PF3D7_0110800 (General transcription factor TFIIB), Plasmodium falciparum

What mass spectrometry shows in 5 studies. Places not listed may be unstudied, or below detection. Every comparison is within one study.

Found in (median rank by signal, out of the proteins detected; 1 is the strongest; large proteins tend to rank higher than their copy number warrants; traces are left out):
* gametocytes | rank 910 of 4300 (1 study)
* stage V gametocytes | rank 1000 of 2300 (1 study)
* cultured cells | rank 1500 of 3800 (2 studies, 1100 to 1800)
* cultured cells (Plasmodium falciparum with Homo sapiens) | rank 1200 of 2500 (1 study)
* asexual blood stage (Plasmodium falciparum with Homo sapiens) | rank 2300 of 5900 (1 study)